## Arabidopsis thaliana At1g71840, Transducin family protein / WD-40 repeat family protein [AT1G71840]

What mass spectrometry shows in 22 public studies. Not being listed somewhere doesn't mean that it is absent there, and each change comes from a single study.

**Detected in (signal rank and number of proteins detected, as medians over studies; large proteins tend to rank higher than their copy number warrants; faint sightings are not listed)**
  cell suspension culture  no. 1100 of 4800 (1 study)
  mature pollen  no. 1000 of 3700 (1 study)
  dry seed  no. 1400 of 2800 (1 study)
  seed  no. 2500 of 7800 (1 study)
  cultured cells  no. 1900 of 3500 (3 studies, 990 to 3800)
  rosette  no. 1700 of 2500 (1 study)
  whole plant  no. 2600 of 4900 (3 studies, 2100 to 6400)
  seedling  no. 3100 of 6100 (5 studies, 2000 to 3900)
  leaf  no. 3000 of 4300 (1 study)
  root  no. 3800 of 6400 (2 studies, 2400 to 5100)

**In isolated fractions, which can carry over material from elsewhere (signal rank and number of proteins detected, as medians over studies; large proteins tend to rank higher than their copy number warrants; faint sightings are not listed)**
  cell suspension culture, soluble fraction  no. 820 of 6000 (1 study)

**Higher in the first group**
  phosphate vs phosphate-starved — Arabidopsis thaliana suspension cell cultures — 1.5× (n=4)
  96 h white light vs 0 h (etiolated) — whole seedlings of Arabidopsis thaliana Col-0 grown 3 days in the dark — 2.4× (n=3)
  150 mM NaCl for 2 days vs untreated, in Col-0 — seedlings of Arabidopsis thaliana Col-0 — 1.8× (n=3)
  lincomycin vs untreated, in gun1-102 mutant — 6-day-old Arabidopsis thaliana gun1-102 mutant seedlings — 2.6× (n=3)